Stat2 – Signal transducer and activator of transcription 2 in Mus musculus

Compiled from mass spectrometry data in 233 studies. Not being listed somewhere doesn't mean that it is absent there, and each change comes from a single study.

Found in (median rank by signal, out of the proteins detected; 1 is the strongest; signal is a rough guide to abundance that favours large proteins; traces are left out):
- blood myeloid cells [rank 660 of 6000 (1 study)]
- ML-1 cells [rank 1000 of 7000 (1 study)]
- skin fibroblasts [rank 1200 of 5400 (1 study)]
- spinal cord macrophages [rank 1600 of 8400 (1 study)]
- preosteoclasts [rank 1300 of 5600 (1 study)]
- pericytes [rank 1300 of 5000 (1 study)]
- cultured microglia [rank 1600 of 7000 (1 study)]
- small intestine [rank 1600 of 6000 (2 studies, 120 to 3000)]
- bone marrow-derived macrophages [rank 1500 of 5100 (11 studies, middle half 1100 to 1600)]
- B cells [rank 2100 of 6800 (2 studies, 2000 to 2100)]
- γδT17 cells [rank 2000 of 6100 (1 study)]
- AML cells [rank 2000 of 5600 (1 study)]
- activated B cells [rank 2400 of 7800 (2 studies, 1500 to 3200)]
- Th2 cells [rank 2400 of 7200 (2 studies, 2200 to 2600)]
- spleen B cells [rank 2200 of 5900 (2 studies, 2100 to 2400)]
- naive CD4+ T cells [rank 1900 of 4200 (2 studies, 1300 to 2500)]
- kidney glomerulus [rank 2800 of 8800 (1 study)]
- colon (Mus musculus with Citrobacter rodentium) [rank 2100 of 4700 (1 study)]
- activated splenocytes [rank 2200 of 5000 (1 study)]
- C2C12 cells [rank 2400 of 6100 (2 studies, 1700 to 3100)]
- cerebrospinal fluid [rank 1600 of 2800 (1 study)]
- bone marrow-derived dendritic cells (Mus musculus with Murine coronavirus) [rank 1600 of 2600 (1 study)]
- liver sinusoidal endothelial cells [rank 2500 of 6500 (1 study)]
- cortical astrocytes [rank 2600 of 6500 (1 study)]
- lymph node T cells [rank 2700 of 7000 (1 study)]
- Th17 cells [rank 2200 of 4600 (2 studies, 2100 to 2300)]
- reticulocytes [rank 1600 of 2500 (1 study)]
- bEnd.3 cells [rank 2400 of 5300 (2 studies, 1800 to 3100)]
- lung neutrophils [rank 2200 of 4200 (1 study)]
- lung tumor [rank 2500 of 5500 (1 study)]
- splenic red pulp macrophages [rank 2700 of 6400 (1 study)]
- cytotoxic T cells [rank 2800 of 6600 (5 studies, 2300 to 4200)]
- hepatocytes [rank 2900 of 7100 (2 studies, 1500 to 4300)]
- liver endothelial cells [rank 2200 of 4100 (1 study)]
- spleen [rank 2800 of 6600 (9 studies, middle half 2500 to 3200)]
- NSC-34 cells [rank 2800 of 6300 (1 study)]
- fetal liver HSPCs [rank 2000 of 3300 (1 study)]
- bone marrow-derived dendritic cells [rank 2000 of 3200 (1 study)]
- marginal zone B cells [rank 2500 of 4900 (1 study)]
- splenic marginal zone B cells [rank 2500 of 4900 (1 study)]
- colon [rank 3400 of 8800 (3 studies, 2300 to 4000)]
- alveolar macrophages [rank 2300 of 4000 (1 study)]
- macrophages [rank 2800 of 5500 (2 studies, 2700 to 2900)]
- liver [rank 2800 of 5700 (45 studies, middle half 2300 to 3300)]
- CD4+ T cells [rank 3200 of 7100 (7 studies, 2400 to 4200)]
- MH22a cells [rank 3000 of 6300 (1 study)]
- N9 microglia [rank 3000 of 6300 (1 study)]
- glomeruli [rank 3800 of 9700 (1 study)]
- bone marrow inflammatory monocytes [rank 3200 of 6700 (1 study)]
- fibroblasts [rank 3500 of 7900 (1 study)]
- bone marrow neutrophils [rank 2500 of 4100 (2 studies, 2300 to 2800)]
- T cells [rank 3100 of 6100 (3 studies, 2500 to 3600)]
- visceral adipose tissue [rank 3700 of 8700 (1 study)]
- left ventricle [rank 2800 of 4800 (1 study)]
- subcutaneous adipose tissue [rank 3800 of 8700 (1 study)]
- dorsal root ganglion [rank 3800 of 8800 (2 studies, 3700 to 3900)]
- lung [rank 3300 of 6500 (10 studies, middle half 2500 to 3900)]
- activated CD4+ T cells [rank 2700 of 4400 (1 study)]
- bone marrow [rank 3600 of 7600 (2 studies, 3500 to 3700)]
- MutuDC cells [rank 3300 of 6400 (1 study)]
- colon epithelial cells [rank 3200 of 6200 (2 studies, 3100 to 3400)]
- thymus [rank 3700 of 7900 (2 studies, 3200 to 4100)]
- immortalized bone marrow-derived macrophages [rank 3000 of 5400 (2 studies, 1800 to 4200)]
- RAW264.7 cells [rank 3100 of 5500 (2 studies, 2600 to 3500)]
- right ventricle [rank 2900 of 4900 (1 study)]
- microglia [rank 3600 of 7400 (1 study)]
- mast cells [rank 3400 of 6600 (1 study)]
- retina [rank 3700 of 7300 (1 study)]
- subcutaneous white adipose tissue [rank 3600 of 6900 (2 studies, 3000 to 4100)]
- glomerular endothelial cells [rank 2800 of 4000 (1 study)]
- brain endothelial cells [rank 3200 of 5200 (2 studies, 1600 to 4700)]
- CD8+ T cells [rank 3700 of 6800 (9 studies, middle half 2700 to 4100)]
- blood progenitor cells [rank 4100 of 8300 (1 study)]
- peritoneal macrophages [rank 3800 of 6800 (1 study)]
- iKras PDAC cells [rank 3300 of 5100 (1 study)]
- peritoneal mast cells [rank 3100 of 4700 (1 study)]
- sciatic nerve [rank 3800 of 7000 (3 studies, 3100 to 4700)]
- podocytes [rank 3900 of 7400 (1 study)]
- CGR8 cells [rank 3600 of 6000 (1 study)]
- ileum [rank 3600 of 6100 (1 study)]
- Ba/F3 cells [rank 3500 of 5700 (1 study)]
- embryonic stem cells [rank 3800 of 6400 (8 studies, middle half 3500 to 4100)]
- pancreatic islets [rank 4300 of 8500 (2 studies, 4200 to 4400)]
- kidney [rank 3600 of 5800 (3 studies, 3300 to 5900)]
- gonadal white adipocytes [rank 4200 of 7600 (1 study)]
- calvarial osteoblasts [rank 3400 of 4800 (1 study)]
- primary neurons [rank 4700 of 9200 (1 study)]
- ovary [rank 4100 of 6900 (2 studies, 3800 to 4500)]
- stomach [rank 4400 of 7700 (1 study)]
- J774A.1 cells [rank 3900 of 5900 (1 study)]
- intestine [rank 4600 of 7800 (2 studies, 4200 to 4900)]
- brown adipose tissue [rank 4600 of 7900 (1 study)]
- pluripotent stem cells [rank 4300 of 7000 (1 study)]
- embryo head [rank 4500 of 7400 (1 study)]
- embryonic fibroblasts [rank 4400 of 6900 (9 studies, middle half 2800 to 4400)]
- brain [rank 4900 of 8500 (4 studies, 3600 to 5900)]
- adipose tissue [rank 4300 of 6500 (1 study)]
- MIN6 cells [rank 4900 of 8300 (1 study)]
- diaphragm [rank 4200 of 6100 (1 study)]
- thalamus [rank 5200 of 8800 (1 study)]
- large intestine [rank 4800 of 7300 (1 study)]
- cerebellum [rank 4700 of 6900 (1 study)]
- pancreas [rank 5200 of 7900 (1 study)]
- hippocampus [rank 5400 of 8400 (1 study)]
- forebrain [rank 5200 of 7600 (1 study)]
- thoracic aorta [rank 5400 of 7900 (1 study)]
- IMG microglial cells [rank 5600 of 8100 (1 study)]
- BV-2 cells [rank 5600 of 8100 (1 study)]
- testis [rank 6400 of 9600 (2 studies, 5800 to 7000)]

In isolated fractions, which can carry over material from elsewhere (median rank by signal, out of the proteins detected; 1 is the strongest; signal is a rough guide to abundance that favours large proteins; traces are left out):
- C2C12 cells, cytoplasm [rank 1700 of 6900 (1 study)]
- brain microvessels, microvascular fragments [rank 2200 of 9100 (1 study)]
- bone marrow, cytoplasm [rank 2000 of 7300 (1 study)]

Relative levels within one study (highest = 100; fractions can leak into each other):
- liver 100, kidney 40, brain 39
- cultured microglia 100, BV-2 cells 5, microglia 3
- liver 100, brain 50, kidney 38

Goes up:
- Lactobacillus reuteri lysate vs untreated, day 8 of differentiation — 3T3-L1 adipocytes differentiated in culture — 4.6x (n=4)
- LPS + IL-4 stimulation vs naive — primary B cells from mouse lymph nodes, activated in culture — 1.8x (n=3)
- LPS and IL-4 (24 h) vs naive — CD19+ B cells sorted from lymph nodes of adult C57BL/6 mice — 1.8x (n=3)
- Compound 27 Elovl1 inhibitor (5 days) vs vehicle — cytoplasmic fraction of bone marrow cells from INR leukemic mice co-cultured with bone marrow endothelial cells — 1.5x (n=3)
- Compound 27 Elovl1 inhibitor (7 days) vs vehicle — membrane fraction of bone marrow cells from INR leukemic mice co-cultured with bone marrow endothelial cells — 2.2x (n=3)
- MHV-A59 infection (16 h) vs mock — GM-CSF-induced bone marrow-derived dendritic cells from mice — 2.7x (n=3)
- LPS (24 h) vs untreated, wild type — bone marrow-derived macrophages from mice — 3.2x (n=3)
- LPS (48 h) vs untreated, wild type — bone marrow-derived macrophages from mice — 2.6x (n=3)
- LPS (10 ng/ml, 24 h) vs untreated — bone marrow-derived macrophages differentiated in vitro with M-CSF from C57BL/6J mice — 2.2x (n=4)
- interferon gamma vs untreated — cultured Kras-driven mouse cancer cells (PMXS vector control line) — 1.6x (n=3)
- DSS colitis vs untreated — FFPE colon tissue of mice — 2.1x (n=3)
- DSS colitis day 10 vs healthy — decellularized extracellular matrix of colon from mice — 1.8x (n=5)
- treated vs untreated — distal colon of mice — 2.6x (n=8)
- Clpp knockout vs control, both with non-targeting siRNA — immortalized mouse embryonic fibroblasts — 1.7x (n=3)
- PD0325901 only (CHIR99021 withdrawn) for 3 days vs 2iL — mouse E14Tg2a embryonic stem cells — 2x (n=3)
- RDEB vs wild type, 3-4 weeks old — forepaws of mice — quantified only in RDEB 4 wk (n=3)
- Sindbis-eGFP vector (72 h) vs PBS injection — organotypic hippocampal slice cultures from C57BL/6 mouse pups — quantified only in Sindbis 72 h (n=6)
- LPS (24 h) vs untreated, in wild type cells — immortalized adult-derived mouse microglial (IMG) cells — 3.1x (n=3)
- LPS (24 h) vs untreated, in Kdm5b knockout cells — immortalized adult-derived mouse microglial (IMG) cells — 1.6x (n=3)
- Pam3CSK4 (100 ng/mL, 6 h) vs untreated — immortalized bone-marrow-derived macrophages from mice — 1.7x (n=3)
- extracellular Kdo2-lipid A (1 ng/mL, 24 h) vs untreated — immortalized bone-marrow-derived macrophages from mice — 1.9x (n=3)
- Pam3CSK4 priming then transfected Kdo2-lipid A vs untreated — immortalized bone-marrow-derived macrophages from mice — 2.4x (n=3)
- wild-type Citrobacter rodentium infection vs uninfected — intestinal epithelial cells isolated from the colon of mice — 1.5x (n=2)
- Mycobacterium tuberculosis infection (MOI 5, 24 h) vs uninfected — J774.2 mouse macrophage cells — 2.3x (n=3)
- liver-specific Uox knockout vs control — kidney of mice with hepatocyte-specific Uox deletion and control mice — 1.8x (n=6)
- HPRT1 DsiRNA lipid nanoparticles vs no lipid nanoparticles, wild type — liver of mice — 2.1x (n=3)
- hepatocyte-specific Atg7 knockout vs control — cytoplasmic fraction of livers from 3-month-old C57BL/6 mice — 2.5x
- Neisseria OMVs (50 µg/mL, 24 h) vs PBS — mouse macrophages in culture — 5.4x (n=3)
- LPS (100 ng/ml, 24 h) vs untrained — macrophages differentiated in culture from mouse Hoxb8 progenitors with M-CSF — 4.8x (n=4)
- poly(I:C) (10 µg/ml, 24 h) vs untrained — macrophages differentiated in culture from mouse Hoxb8 progenitors with M-CSF — 4.6x (n=4)
- APP NL-G-F knock-in vs wild type, 6 months old — CD11b-positive microglia isolated from cerebrum of mice — 3.1x (n=3)
- APP NL-G-F knock-in vs wild type, 12 months old — CD11b-positive microglia isolated from cerebrum of mice — 2.3x (n=3)
- human P301L tau AAV vs control AAV, without prior alcohol — FACS-sorted microglia from brains of adult C57BL/6 mice — 2.2x (n=15)
- treated vs untreated — proximal colon of mice — 2.4x (n=8)
- IFN-γ and LPS (24 h) vs untreated — mouse RAW264.7 macrophage cell line — 4.4x (n=3, technical repeats)
- IFN-γ activation vs resting — phagosomes isolated from RAW264.7 mouse macrophages — quantified only in IFN-γ (n=3)
- LPS vs untreated, in ROSA control knockout cells — RAW264.7-Dox-Cas9 mouse macrophage cells with Cas9 induced by doxycycline — 6.2x (n=3)
- Pkp2 conditional knockout vs control — right ventricle of mice — 1.4x (n=5)
- 4 weeks vs 1 week of age — spleen of C57BL/6J mice — 2.3x (n=10)

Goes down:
- activated vs naive — primary B cells from mouse lymph nodes — 2.5x (n=3)
- anti-IgM (40 h) vs naive — B cells purified from lymph nodes of adult C57BL/6 mice — 2x (n=3)
- anti-IgM + anti-CD40 + IL-4 (40 h) vs naive — B cells purified from lymph nodes of adult C57BL/6 mice — 1.7x (n=3)
- anti-IgM + IL-4 (40 h) vs naive — B cells purified from lymph nodes of adult C57BL/6 mice — 1.9x (n=3)
- PGN4.9 nanoadjuvant vs no nanoadjuvant, in IL-4-polarised macrophages — bone marrow-derived macrophages from C57BL/6 mice differentiated in culture with M-CSF — 2.3x (n=3)
- CD3/CD28 activation for 24 h vs non-stimulated, empty vector — primary CD4+ T cells from mice transduced with an empty vector — 1.8x (n=4)
- CD3/CD28 activation for 48 h vs non-stimulated, empty vector — primary CD4+ T cells from mice transduced with an empty vector — 2x (n=4)
- CD3/CD28 stimulation for 48 h vs not stimulated, Foxk1 knockout — CD8+ T cells from wild-type mice — 1.7x (n=4)
- CRM12 C. rodentium-attached cells (6 dpi) vs uninfected — EpCAM+ colonic epithelial cells sorted from distal colon of C57BL/6 mice — 1.4x (n=3)
- C. rodentium-attached vs non-attached cells, CRM12 infection at 6 dpi — EpCAM+ colonic epithelial cells sorted from distal colon of C57BL/6 mice — 1.4x (n=3)
- Lonp1 siRNA knockdown vs non-targeting siRNA, both in Clpp knockout cells — immortalized mouse embryonic fibroblasts — 1.5x (n=3)
- 24 h of epiblast-like cell induction vs untreated — mouse embryonic stem cells (E14TG2a) differentiated towards epiblast-like cells — 1.6x (n=4)
- 48 h of epiblast-like cell induction vs untreated — mouse embryonic stem cells (E14TG2a) differentiated towards epiblast-like cells — 2.8x (n=4)
- 72 h of epiblast-like cell induction vs untreated — mouse embryonic stem cells (E14TG2a) differentiated towards epiblast-like cells — 1.7x (n=4)
- serum/LIF steady state vs 2iL ground state — mouse E14Tg2a embryonic stem cells — quantified only in 2iL ground state (n=3)
- epiblast-like stem cells (72 h) vs 2iL ground state — mouse E14Tg2a embryonic stem cells — quantified only in 2iL ground state (n=3)
- 2iL to serum/LIF for 1 day vs 2iL — mouse E14Tg2a embryonic stem cells — quantified only in 2iL ground state (n=3)
- 2iL to serum/LIF for 7 days vs 2iL — mouse E14Tg2a embryonic stem cells — 1.6x (n=3)
- 48 h vs 0 h — mouse embryonic stem cell-derived gastruloids — 1.5x (n=3)
- 120 h vs 0 h — mouse embryonic stem cell-derived gastruloids — quantified only in 0 h (n=3)
- 96 h vs 0 h — mouse embryonic stem cell-derived gastruloids — 2.3x (n=3)
- CCDC134 knockout vs control sgRen — Hoxb8-immortalized myeloid progenitors from C57BL/6 mice differentiated into macrophages in culture — 1.7x (n=4)
- Kdm5b knockout pool vs wild type, both with LPS for 24 h — immortalized adult-derived mouse microglial (IMG) cells — 2x (n=3)
- extracellular lipid IVa vs extracellular Kdo2-lipid A (1 ng/mL, 24 h) — immortalized bone-marrow-derived macrophages from mice — 2.2x (n=3)
- liver-specific Lonp1 knockout vs wild type — liver of mice — 1.6x (n=3)
- low arginine vs normal arginine medium, both with GCN2iB — mouse MBEC4 brain microvascular endothelial cells — 1.5x (n=3)
- cold (5 °C) vs thermoneutral (30 °C), 3 weeks — subcutaneous white adipose tissue of male C57BL/6J mice — 1.6x (n=5)

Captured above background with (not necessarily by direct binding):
- STAT1-BirA* vs BirA*-NLS control, untreated — streptavidin BioID pull-downs from doxycycline-induced BirA* fusion-expressing mouse RAW 264.7 macrophages — 5.5x (n=3)

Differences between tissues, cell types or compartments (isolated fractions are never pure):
- kidney vs brain — Mus musculus — 1.4x lower (n=2)
- kidney vs liver, ZT4 — Mus musculus nuclear extract — 5.3x lower (n=3)
- kidney vs liver, ZT7 — Mus musculus nuclear extract — 7.3x lower (n=3)
- kidney vs liver, ZT10 — Mus musculus nuclear extract — 3.5x lower (n=3)
- liver vs brain — Mus musculus — 2.6x higher (n=2)
- liver vs brain — Mus musculus — 2x higher (n=2)
- lung vs liver, ZT7 — Mus musculus nuclear extract — 2.4x lower (n=3)
- lung vs liver, ZT10 — Mus musculus nuclear extract — 2.1x lower (n=3)
- pDC vs cDC1 — Mus musculus — 3x higher (n=4)
- pDC vs cDC2 — Mus musculus — 1.9x higher (n=4)